# HMT1 (Protein arginine N-methyltransferase 1) in Saccharomyces cerevisiae

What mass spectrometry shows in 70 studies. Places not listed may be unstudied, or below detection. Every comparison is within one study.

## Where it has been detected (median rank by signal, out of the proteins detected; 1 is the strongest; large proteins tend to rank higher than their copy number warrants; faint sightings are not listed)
• cultured cells; #990 of 3300 (67 studies, middle half 790 to 1200)
• meiotic cells; #1600 of 2600 (1 study)

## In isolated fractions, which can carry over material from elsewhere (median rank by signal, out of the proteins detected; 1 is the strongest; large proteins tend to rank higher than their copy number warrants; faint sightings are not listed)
• cultured cells, cytosol; #460 of 2600 (1 study)
• cultured cells, soluble fraction; #480 of 2700 (2 studies, 440 to 520)
• cultured cells, nucleus; #630 of 3300 (1 study)
• cultured cells, chromatin; #740 of 4000 (1 study)

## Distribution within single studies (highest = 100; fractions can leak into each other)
• fractions of cultured cells: whole 100, crude membranes 29, carbonate-washed membranes 11, ER membranes, Rtn1 immunoisolation 4
• fractions of cultured cells: cytosol 100, 1,000 g pellet 30, 3,000 g pellet 27, 24,000 g pellet 21, down to 78,000 g pellet 13

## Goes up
• chromatin fraction of alpha-factor G1-arrested Saccharomyces cerevisiae cells | Zeocin vs untreated, in wild-type cells | 1.4× (n=3)
• Saccharomyces cerevisiae anchor-away strain cells | 42 °C for 30 min vs 25 °C, Hsf1-depleted Msn2/4-deleted cells | 2.1× (n=3)
• clarified lysate of Saccharomyces cerevisiae BY4742 cells from log-phase culture | desiccated and rehydrated soluble fraction vs total lysate | 1.9× (n=3)
• baker's yeast cells | FAS2 promoter and 5' UTR swap vs wild type | 1.8× (n=4)

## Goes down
• wild-type Saccharomyces cerevisiae cells grown in SCD medium | tunicamycin (4 h) vs untreated | 2× (n=4)
• wild-type Saccharomyces cerevisiae cells grown in SCD medium | tunicamycin (4 h) vs untreated, in rpn4 deletion cells | 1.6× (n=4)
• Saccharomyces cerevisiae cultures (total lysate) | 42 °C for 30 min vs 25 °C | 1.9× (n=3)
• soluble fraction of Saccharomyces cerevisiae cultures | 46 °C for 10 min vs 25 °C | 3.8× (n=3)
• soluble fraction of Saccharomyces cerevisiae cultures | 46 °C for 30 min vs 25 °C | quantified only in 25 °C (n=3)
• Saccharomyces cerevisiae chemostat cultures at dilution rate 0.2 per hour | nitrogen limitation (C/N 30) vs carbon limitation | 1.9× (n=2)
• Saccharomyces cerevisiae chemostat cultures at dilution rate 0.2 per hour | nitrogen limitation (C/N 50) vs carbon limitation | 2.3× (n=2)
• Saccharomyces cerevisiae chemostat cultures at dilution rate 0.2 per hour | nitrogen limitation (C/N 115) vs carbon limitation | 2.9× (n=2)
• whole-cell homogenate of Saccharomyces cerevisiae (strain SSY122) cells grown in SCD medium | 2 ug/ml tunicamycin (3 h) vs untreated | 1.5× (n=3)